# JAL34 (Jacalin-related lectin 34) in Arabidopsis thaliana

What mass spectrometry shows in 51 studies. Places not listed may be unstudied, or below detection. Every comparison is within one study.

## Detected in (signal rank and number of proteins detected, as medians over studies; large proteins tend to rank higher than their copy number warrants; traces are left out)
- root  no. 21 of 4800 (7 studies, 4 to 130)
- seedling  no. 140 of 3800 (20 studies, middle half 92 to 370)
- leaf epidermis  no. 290 of 3700 (1 study)
- leaf epidermis (Arabidopsis thaliana with Fusarium graminearum)  no. 310 of 3600 (1 study)
- shoot  no. 640 of 4100 (6 studies, 110 to 780)
- seedling (Arabidopsis thaliana with Actinacidiphila bryophytorum)  no. 520 of 2400 (1 study)
- seedling (Arabidopsis thaliana with Actinacidiphila cocklensis)  no. 570 of 2400 (1 study)
- whole plant  no. 1000 of 4600 (5 studies, 170 to 2900)
- leaf  no. 1300 of 3100 (5 studies, 220 to 2500)
- rosette  no. 1200 of 2700 (4 studies, 630 to 2300)
- seed  no. 1000 of 1400 (1 study)

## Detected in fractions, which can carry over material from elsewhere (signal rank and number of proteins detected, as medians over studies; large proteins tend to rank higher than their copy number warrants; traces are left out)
- root, plasma membrane  no. 4 of 4800 (1 study)
- hypocotyl, membranes  no. 27 of 910 (1 study)
- leaf, membranes  no. 270 of 2600 (1 study)
- hypocotyl, cytosol  no. 530 of 2900 (1 study)
- leaf apoplast, apoplastic fluid (Arabidopsis thaliana with Albugo laibachii)  no. 560 of 2000 (1 study)
- cotyledon, soluble fraction  no. 540 of 1800 (1 study)

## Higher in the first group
- leaves of 28-day-old Arabidopsis thaliana plants | pNHP1 line vs wild type | quantified only in pNHP1 (n=3)
- leaves of 28-day-old Arabidopsis thaliana plants | pNHP2 line vs wild type | quantified only in pNHP2 (n=3)
- leaves of 5-week-old Arabidopsis thaliana Col-0 plants | deg158 triple mutant vs wild type, normal light | 2.7× (n=4)
- rosettes of Arabidopsis thaliana Col-0 plants grown in 12 h light/12 h dark | 90 min twilight vs 0 min twilight in wild type | 2.4× (n=4)
- seeds of Arabidopsis thaliana Col-0 | 48 h vs 26 h after imbibition | 79× (n=3)
- seeds of Arabidopsis thaliana Col-0 | 72 h vs 48 h after imbibition | 2.2× (n=3)
- seeds of Arabidopsis thaliana accession Col-0 | imbibed (48 h) vs after-ripened seeds, monosomal fraction | quantified only in Col IM mono (n=3)
- 12-day-old Arabidopsis thaliana seedlings | snap33-1 mutant vs wild type | 2.3× (n=3)
- shoots of 14-day-old Arabidopsis thaliana seedlings grown on MS Gelzan plates | proUBQ10::sfGFP-MfnG (OMY-producing) vs wild type | 2.7× (n=3)
- Arabidopsis thaliana Col-0 plants | nitrogen starvation vs control with nitrogen | 2.7× (n=4)
- Arabidopsis thaliana plants | carbon starvation vs control with carbon, in atg5 knockout | 2× (n=4)
- Arabidopsis thaliana plants | nitrogen starvation vs control with nitrogen, in atg5 knockout | 3.5× (n=4)
- Arabidopsis thaliana plants | carbon starvation vs control with carbon, in atg7 knockout | 2.1× (n=4); this study has 3 more such comparisons

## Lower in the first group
- rosettes of Arabidopsis thaliana Col-0 plants grown in 12 h light/12 h dark | lhy cca1 mutant vs wild type, both at 90 min twilight | 1.8× (n=4)
- seeds of Arabidopsis thaliana accession Cvi-0 vs seeds of Arabidopsis thaliana accession Col-0 | Cvi-0 vs Col-0, imbibed seeds, monosomal fraction | 32× (n=3)
- seeds of Arabidopsis thaliana accession Cvi-0 vs seeds of Arabidopsis thaliana accession Col-0 | Cvi-0 vs Col-0, imbibed seeds, polysomal fraction | 36× (n=3)
- whole seedlings of Arabidopsis thaliana Col-0 grown 3 days in the dark | 72 h white light vs 0 h (etiolated) | 1.5× (n=3)
- whole seedlings of Arabidopsis thaliana Col-0 grown 3 days in the dark | 96 h white light vs 0 h (etiolated) | 2× (n=3)
- whole Arabidopsis thaliana plants | var1-1 mutant vs wild type, under cold stress at 12 °C | 1.9× (n=3)

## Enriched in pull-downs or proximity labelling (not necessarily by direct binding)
- streptavidin pull-downs from biotin-treated rhm1-1 mutant seedlings expressing TurboID-YFP-LTI6b vs streptavidin pull-downs from biotin-treated rhm1-1 mutant seedlings without TurboID construct | TurboID-YFP-LTI6b pull-down vs untagged rhm1-1 background | 25× (n=3)